Sodium/nucleoside cotransporter 1 (Slc28a1), Mus musculus [E9PXX9]

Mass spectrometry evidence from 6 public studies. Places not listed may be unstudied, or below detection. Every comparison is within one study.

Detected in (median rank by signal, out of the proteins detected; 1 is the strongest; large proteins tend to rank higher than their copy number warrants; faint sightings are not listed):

bone marrow  rank 1800 of 6200 (1 study)
kidney tubules  rank 3300 of 6100 (2 studies, 3200 to 3500)
subcutaneous white adipose tissue  rank 3400 of 6100 (1 study)
gonadal adipose tissue  rank 3700 of 6400 (1 study)
small intestine  rank 3800 of 6900 (1 study)
kidney  rank 5500 of 8300 (2 studies, 4100 to 6900)

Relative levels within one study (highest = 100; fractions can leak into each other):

bone marrow 100, subcutaneous white adipose tissue 48, gonadal adipose tissue 45, small intestine 33, down to kidney 33